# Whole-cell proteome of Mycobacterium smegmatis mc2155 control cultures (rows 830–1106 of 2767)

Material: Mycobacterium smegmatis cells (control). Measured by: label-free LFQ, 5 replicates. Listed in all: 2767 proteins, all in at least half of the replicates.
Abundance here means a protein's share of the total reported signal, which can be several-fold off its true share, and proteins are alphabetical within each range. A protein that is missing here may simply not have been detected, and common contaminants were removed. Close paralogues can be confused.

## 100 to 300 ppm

| gene | name |
| --- | --- |
| argB | Acetylglutamate kinase |
| aroQ | 3-dehydroquinate dehydratase |
| bfr | Bacterioferritin |
| cinA | CinA-like protein |
| coaBC | Coenzyme A biosynthesis bifunctional protein CoaBC |
| coaD | Phosphopantetheine adenylyltransferase |
| cobT | Nicotinate-nucleotide--dimethylbenzimidazole phosphoribosyltransferase |
| cysD | Sulfate adenylyltransferase subunit 2 |
| dapE | Succinyl-diaminopimelate desuccinylase |
| dapF | Diaminopimelate epimerase |
| dxs | 1-deoxy-D-xylulose-5-phosphate synthase |
| eis | N-acetyltransferase Eis |
| esxA | ESAT-6-like protein EsxA |
| fabG | 3-oxoacyl-(Acyl-carrier-protein) reductase |
| fadD28 | Acyl-CoA synthase |
| fbiB | Bifunctional F420 biosynthesis protein FbiB |
| fmt | Methionyl-tRNA formyltransferase |
| glgE | Alpha-1,4-glucan:maltose-1-phosphate maltosyltransferase |
| glmU | Bifunctional protein GlmU |
| glnE | Bifunctional glutamine synthetase adenylyltransferase/adenylyl-removing enzyme |
| hemB | Delta-aminolevulinic acid dehydratase |
| hemC | Porphobilinogen deaminase |
| hisC | Histidinol-phosphate aminotransferase |
| hisE | Phosphoribosyl-ATP pyrophosphatase |
| hpt | Hypoxanthine phosphoribosyltransferase |
| hrcA | Heat-inducible transcription repressor HrcA |
| hypD | Hydrogenase expression/formation protein HypD |
| ksdD | 3-oxosteroid 1-dehydrogenase |
| kshA | 3-ketosteroid-9-alpha-monooxygenase, oxygenase component |
| ltaE | L-threonine aldolase, low-specificity |
| mak | Maltokinase |
| map | Methionine aminopeptidase |
| menG | Demethylmenaquinone methyltransferase |
| metN | Methionine import ATP-binding protein MetN |
| mmpL3 | Trehalose monomycolate exporter MmpL3 |
| mshB | 1D-myo-inositol 2-acetamido-2-deoxy-alpha-D-glucopyranoside deacetylase |
| mshD | Mycothiol acetyltransferase |
| MSMEG_0007 | DUF3566 domain-containing protein |
| MSMEG_0029 | Anthranilate synthase component 2 |
| MSMEG_0033 | Protein phosphatase 2C |
| MSMEG_0127 | Oxidoreductase, zinc-binding dehydrogenase family protein |
| MSMEG_0129 | Cyclase/dehydrase family protein |
| MSMEG_0166 | GntR-family protein transcriptional regulator |
| MSMEG_0187 | Acetyltransferase |
| MSMEG_0220 | Monoacylglycerol lipase |
| MSMEG_0251 | NYN domain-containing protein |
| MSMEG_0261 | p40 protein |
| MSMEG_0270 | Aminoglycoside phosphotransferase |
| MSMEG_0370 | Nuclease |
| MSMEG_0387 | Rmt2 protein |
| MSMEG_0445 | Amidohydrolase family protein |
| MSMEG_0538 | Regulatory protein, MarR |
| MSMEG_0551 | ABC nitrate/sulfonate/bicarbonate transporter, ATPase subunit |
| MSMEG_0580 | Acyl-CoA thioesterase |
| MSMEG_0594 | Iron-sulfur cluster binding protein |
| MSMEG_0779 | Short-chain dehydrogenase/reductase SDR |
| MSMEG_0782 | Aminotransferase class-III |
| MSMEG_0824 | KANL3/Tex30 alpha/beta hydrolase-like domain-containing protein |
| MSMEG_0862 | Molybdopterin biosynthesis protein MoeA |
| MSMEG_0877 | Dihydrodipicolinate synthase |
| MSMEG_0899 | Prolyl oligopeptidase family protein |
| MSMEG_0918 | Transcriptional regulator, XRE family protein |
| MSMEG_0938 | DUF3109 family protein |
| MSMEG_0949 | HAD-superfamily protein subfamily protein IB hydrolase, TIGR01490 |
| MSMEG_1001 | Acetyltransferase, gnat family protein, putative |
| MSMEG_1029 | Probable transcriptional regulatory protein |
| MSMEG_1061 | Phosphohydrolase |
| MSMEG_1252 | DNA helicase |
| MSMEG_1260 | Uncharacterized protein |
| MSMEG_1342 | UPF0336 protein MSMEG_1342 |
| MSMEG_1366 | ABC transporter, ATP-binding protein |
| MSMEG_1383 | Endonuclease IV |
| MSMEG_1475 | Luciferase-like domain-containing protein |
| MSMEG_1479 | Putative S-adenosyl-L-methionine-dependent methyltransferase MSMEG_1479/MSMEI_1443 |
| MSMEG_1482 | Putative S-adenosyl-L-methionine-dependent methyltransferase MSMEG_1482/MSMEI_1446 |
| MSMEG_1548 | Propanediol utilization: dehydratase, medium subunit |
| MSMEG_1567 | Alpha/beta hydrolase family protein |
| MSMEG_1604 | FAD dependent oxidoreductase |
| MSMEG_1650 | Methyltransferase type 11 |
| MSMEG_1703 | Amidohydrolase |
| MSMEG_1770 | CsbD-like domain-containing protein |
| MSMEG_1803 | RsbW protein |
| MSMEG_1885 | 2Fe-2S iron-sulfur cluster binding domain protein |
| MSMEG_1887 | PASTA domain-containing protein |
| MSMEG_1927 | Cobyrinic Acid a,c-diamide synthase |
| MSMEG_1945 | Ion channel membrane protein |
| MSMEG_1946 | NADH pyrophosphatase |
| MSMEG_2014 | Molybdenum import ATP-binding protein ModC |
| MSMEG_2017 | Transcriptional regulator, MerR family protein |
| MSMEG_2092 | D-aminopeptidase |
| MSMEG_2121 | Multiphosphoryl transfer protein (MTP) |
| MSMEG_2122 | Dihydroxyacetone kinase, L subunit |
| MSMEG_2164 | Transcriptional regulator, putative |
| MSMEG_2267 | Tetratricopeptide repeat domain protein |
| MSMEG_2280 | Pyruvate dehydrogenase |
| MSMEG_2349 | Glycosyl hydrolase, family protein 57 |
| MSMEG_2421 | OsmC-like protein |
| MSMEG_2434 | SnoaL-like domain-containing protein |
| MSMEG_2511 | Siderophore utilization protein |
| MSMEG_2516 | Putative oxidoreductase |
| MSMEG_2529 | Glyoxylate reductase |
| MSMEG_2598 | Short chain dehydrogenase |
| MSMEG_2615 | Chelatase |
| MSMEG_2622 | Conserved hypothetical alanine rich protein |
| MSMEG_2630 | DHH family protein |
| MSMEG_2648 | Sfp-type phosphopantetheinyl transferase |
| MSMEG_2700 | DUF3046 domain-containing protein |
| MSMEG_2728 | Glutamate transport ATP-binding protein GluA |
| MSMEG_2739 | LGFP repeat protein |
| MSMEG_2744 | Thymidylate synthase |
| MSMEG_2746 | Conserved hypothetical alanine and leucine rich protein |
| MSMEG_2900 | 2-hydroxy-6-oxo-6-phenylhexa-2,4-dienoate hydrolase |
| MSMEG_2932 | HIT family protein hydrolase |
| MSMEG_2942 | Glyoxalase/bleomycin resistance protein/dioxygenase superfamily protein |
| MSMEG_2953 | Ethyl tert-butyl ether degradation EthD |
| MSMEG_2974 | Peptidyl-prolyl cis-trans isomerase |
| MSMEG_2983 | Secreted protein |
| MSMEG_3004 | Deazaflavin-dependent nitroreductase family protein |
| MSMEG_3020 | DUF3097 domain-containing protein |
| MSMEG_3079 | Nucleotide-binding protein MSMEG_3079/MSMEI_3001 |
| MSMEG_3107 | O-ureido-D-serine cyclo-ligase |
| MSMEG_3170 | Conserved domain protein |
| MSMEG_3225 | Ferredoxin-dependent glutamate synthase 1 |
| MSMEG_3228 | Acyl-CoA thioesterase II |
| MSMEG_3240 | DNA-binding response regulator, LuxR family protein |
| MSMEG_3250 | ABC transporter, ATP-binding protein |
| MSMEG_3251 | Branched-chain amino acid ABC transporter ATP-binding protein |
| MSMEG_3259 | Acyl-CoA dehydrogenase |
| MSMEG_3280 | Polyamine-binding lipoprotein |
| MSMEG_3309 | Tryptophan synthase |
| MSMEG_3335 | Transcriptional regulator, IclR family protein, putative |
| MSMEG_3375 | Alcohol dehydrogenase |
| MSMEG_3430 | SAM-dependent methyltransferase |
| MSMEG_3505 | 6-aminohexanoate-cyclic-dimer hydrolase |
| MSMEG_3514 | Uncharacterized protein |
| MSMEG_3574 | TPR domain protein |
| MSMEG_3594 | Anthranilate dioxygenase reductase |
| MSMEG_3596 | ATPase |
| MSMEG_3605 | Sorbitol dehydrogenase |
| MSMEG_3628 | ComA operon protein 2 |
| MSMEG_3641 | VWFA domain-containing protein |
| MSMEG_3689 | Sodium:solute symporter |
| MSMEG_3748 | Thiamin pyrophosphokinase, catalytic domain protein |
| MSMEG_3753 | Hydrolase |
| MSMEG_3768 | Macrolide-transport ATP-binding protein abc transporter |
| MSMEG_3804 | Phage shock protein A (IM30) |
| MSMEG_3872 | Precorrin-8X methylmutase |
| MSMEG_3873 | Cobalamin biosynthesis protein cobIJ |
| MSMEG_3908 | Thioesterase |
| MSMEG_4042 | Transcriptional regulator, GntR family protein |
| MSMEG_4125 | Oxidoreductase, short chain dehydrogenase/reductase family protein |
| MSMEG_4188 | Short chain dehydrogenase |
| MSMEG_4200 | Peptidase M20 |
| MSMEG_4252 | Polyketide cyclase / dehydrase and lipid transport |
| MSMEG_4256 | NLP/P60 family protein |
| MSMEG_4273 | Integral membrane protein |
| MSMEG_4296 | Protease |
| MSMEG_4358 | D-beta-hydroxybutyrate dehydrogenase |
| MSMEG_4362 | Universal stress protein family protein |
| MSMEG_4464 | Modulator of DNA gyrase |
| MSMEG_4537 | Major membrane protein I |
| MSMEG_4579 | Phosphoglycerate mutase family protein |
| MSMEG_4647 | Carbohydrate kinase, PfkB, putative |
| MSMEG_4650 | Putative oxidoreductase YisS |
| MSMEG_4681 | DUF1542 domain-containing protein |
| MSMEG_4688 | Uncharacterized protein |
| MSMEG_4705 | Diacylglycerol O-acyltransferase |
| MSMEG_4907 | Mov34/MPN/PAD-1 family protein |
| MSMEG_4948 | Sua5/YciO/YrdC/YwlC family protein |
| MSMEG_4971 | Oxidoreductase |
| MSMEG_4999 | Bacterial extracellular solute-binding protein, family protein 5 |
| MSMEG_5004 | DNA repair exonuclease |
| MSMEG_5028 | HIT family protein |
| MSMEG_5048 | EcsC protein family protein |
| MSMEG_5053 | Short chain alcohol dehydrogenase |
| MSMEG_5061 | Bacterial extracellular solute-binding protein |
| MSMEG_5070 | Trypsin |
| MSMEG_5126 | FO synthase |
| MSMEG_5150 | Putative pterin-4-alpha-carbinolamine dehydratase |
| MSMEG_5156 | Base excision DNA repair protein, HhH-GPD family protein |
| MSMEG_5285 | Phospholipase, patatin family protein |
| MSMEG_5287 | Dehydrogenase |
| MSMEG_5325 | Uncharacterized protein |
| MSMEG_5363 | Uncharacterized protein |
| MSMEG_5413 | Exopolyphosphatase |
| MSMEG_5470 | Molybdopterin biosynthesis protein MoeA 1 |
| MSMEG_5612 | Amino-acid acetyltransferase |
| MSMEG_5638 | Metallo-beta-lactamase family protein |
| MSMEG_5658 | Epoxide hydrolase |
| MSMEG_5664 | Peptidyl-prolyl cis-trans isomerase |
| MSMEG_5690 | Cyclase/dehydrase |
| MSMEG_5725 | PLP-dependent aminotransferases |
| MSMEG_5771 | Uncharacterized protein |
| MSMEG_5784 | Transcriptional regulatory protein |
| MSMEG_5885 | Short chain dehydrogenase |
| MSMEG_6073 | Uncharacterized tRNA/rRNA methyltransferase MSMEG_6073/MSMEI_5913 |
| MSMEG_6078 | LpqE protein |
| MSMEG_6137 | Non-ribosomal peptide synthetase |
| MSMEG_6202 | Secreted protein |
| MSMEG_6241 | ATPase associated with various cellular activities, AAA-5 |
| MSMEG_6283 | FAD binding domain protein |
| MSMEG_6307 | Glutamine-binding periplasmic protein/glutamine transport system permease protein |
| MSMEG_6352 | DUF4334 domain-containing protein |
| MSMEG_6407 | Cof-like hydrolase |
| MSMEG_6451 | Transcriptional regulator, ArsR family protein |
| MSMEG_6454 | Luciferase-like domain-containing protein |
| MSMEG_6502 | EfeO-type cupredoxin-like domain-containing protein |
| MSMEG_6687 | Aldehyde dehydrogenase, thermostable |
| MSMEG_6725 | ABC transporter, ATP-binding protein |
| MSMEG_6750 | EvbL |
| MSMEG_6757 | Glycerol operon regulatory protein |
| MSMEG_6772 | Homoserine O-acetyltransferase |
| MSMEG_6906 | Putative hydrolase |
| MSMEG_6913 | Putative transcriptional regulatory protein |
| MSMEG_6926 | tRNA adenylyltransferase |
| MSMEG_6929 | Integral membrane protein MviN, putative |
| MSMEG_6939 | Soj family protein |
| msrB | Peptide-methionine (R)-S-oxide reductase |
| murF | UDP-N-acetylmuramoyl-tripeptide--D-alanyl-D-alanine ligase |
| nadC | Nicotinate-nucleotide pyrophosphorylase |
| nadE | Glutamine-dependent NAD(+) synthetase |
| nadK | NAD kinase |
| nucS | Endonuclease NucS |
| nusB | Transcription antitermination protein NusB |
| otsB | Trehalose 6-phosphate phosphatase |
| panC | Pantothenate synthetase |
| pcrA | ATP-dependent DNA helicase |
| pdxT | Pyridoxal 5'-phosphate synthase subunit PdxT |
| pheA | Prephenate dehydratase |
| pknA | Serine/threonine protein kinase PknA |
| pknB | Serine/threonine-protein kinase PknB |
| pknG | Serine/threonine-protein kinase PknG |
| pntB | NAD(P) transhydrogenase subunit beta |
| prfC | Peptide chain release factor 3 |
| psd | Phosphatidylserine decarboxylase proenzyme |
| pstS | Phosphate-binding protein PstS |
| pyrC | Dihydroorotase |
| recR | Recombination protein RecR |
| ribH | 6,7-dimethyl-8-ribityllumazine synthase |
| rnj | Ribonuclease J |
| rpe | Ribulose-phosphate 3-epimerase |
| rpmI | Large ribosomal subunit protein bL35 |
| rpsZ | Small ribosomal subunit protein uS14B |
| rsmH | Ribosomal RNA small subunit methyltransferase H |
| secE | Protein translocase subunit SecE |
| smc | Chromosome partition protein Smc |
| sun | Ribosomal RNA small subunit methyltransferase B |
| tesB | Acyl-CoA thioesterase II |
| thiE | Thiamine-phosphate synthase |
| thyA | Thymidylate synthase |
| tsaD | tRNA N6-adenosine threonylcarbamoyltransferase |
| ureG | Urease accessory protein UreG |
| uvrB | UvrABC system protein B |
| xth | Exodeoxyribonuclease III |

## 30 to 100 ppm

| gene | description |
| --- | --- |
| dcd | dCTP deaminase, dUMP-forming |
| fbiA | Phosphoenolpyruvate transferase |
| folE | GTP cyclohydrolase 1 |
| MSMEG_0455 | Aldehyde dehydrogenase |
| MSMEG_0532 | Transcriptional regulator, TetR family protein |
| MSMEG_0964 | Pyridoxamine 5-phosphate oxidase family protein |
| MSMEG_1835 | TobH protein |
| MSMEG_2363 | Amino acid-binding ACT |
| MSMEG_2769 | TrkB protein |
| MSMEG_2773 | Putative RNA methyltransferase |
| MSMEG_3883 | 5-3 exonuclease |
| MSMEG_3948 | Diacylglycerol O-acyltransferase |
| MSMEG_4307 | GTP cyclohydrolase 1 type 2 homolog |
| MSMEG_4583 | ATPase associated with various cellular activities |
| MSMEG_4715 | Acyl-CoA dehydrogenase |
| MSMEG_5999 | Short chain dehydrogenase |
| MSMEG_6402 | Decaprenylphosphoryl-5-phosphoribose phosphatase |
| MSMEG_6649 | Methylenetetrahydrofolate reductase |
| murD | UDP-N-acetylmuramoylalanine--D-glutamate ligase |
| nagB | Glucosamine-6-phosphate deaminase |
| obg | GTPase Obg |
| pstB | Phosphate import ATP-binding protein PstB |
| pyrB | Aspartate carbamoyltransferase catalytic subunit |